# ACOX1 – Acyl-coenzyme A oxidase, Sus scrofa [A0A287A7S9]

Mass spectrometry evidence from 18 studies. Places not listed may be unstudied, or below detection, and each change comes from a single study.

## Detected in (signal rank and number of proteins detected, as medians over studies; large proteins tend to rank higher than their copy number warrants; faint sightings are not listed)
- anterior pituitary cells [no. 270 of 6400 (1 study)]
- kidney [no. 200 of 3300 (1 study)]
- liver [no. 340 of 3700 (2 studies, 140 to 540)]
- jejunum [no. 430 of 3500 (1 study)]
- jejunum [no. 390 of 1300 (1 study)]
- stomach pylorus [no. 640 of 3000 (1 study)]
- duodenum [no. 900 of 3500 (1 study)]
- ileum [no. 940 of 3300 (1 study)]
- distal colon [no. 1000 of 3200 (1 study)]
- jejunum (Sus scrofa domesticus with Porcine epidemic diarrhea virus) [no. 780 of 1300 (1 study)]
- pancreatic ductal organoids [no. 2100 of 8300 (1 study)]
- stomach fundus [no. 1100 of 2400 (1 study)]
- endometrium [no. 1700 of 5100 (1 study)]
- breast [no. 1200 of 2200 (1 study)]
- lung [no. 2000 of 6100 (1 study)]
- granulosa cells [no. 1700 of 3700 (2 studies, 710 to 2600)]
- caudate nucleus [no. 2500 of 5100 (1 study)]
- proximal colon [no. 2100 of 3500 (1 study)]
- right atrium [no. 2800 of 5200 (1 study)]
- pancreas [no. 3000 of 6000 (1 study)]
- cerebral cortex [no. 2800 of 4600 (1 study)]
- left atrium [no. 3100 of 5200 (1 study)]
- left ventricle [no. 3000 of 5000 (1 study)]
- pituitary gland [no. 3600 of 6400 (1 study)]
- right ventricle [no. 3300 of 5000 (1 study)]

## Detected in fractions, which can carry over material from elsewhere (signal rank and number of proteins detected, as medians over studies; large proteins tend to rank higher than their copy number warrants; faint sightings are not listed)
- liver, microsomes [no. 160 of 1600 (1 study)]
- liver, microsomes [no. 490 of 1800 (1 study)]

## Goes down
- jejunum of 7-day-old piglets | PEDV infection vs uninfected control | 3.1-fold (n=7)

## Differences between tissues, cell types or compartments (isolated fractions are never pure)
- gastrointestinal mucus of adult pig | jejunum vs proximal colon | 1.5-fold higher (n=3)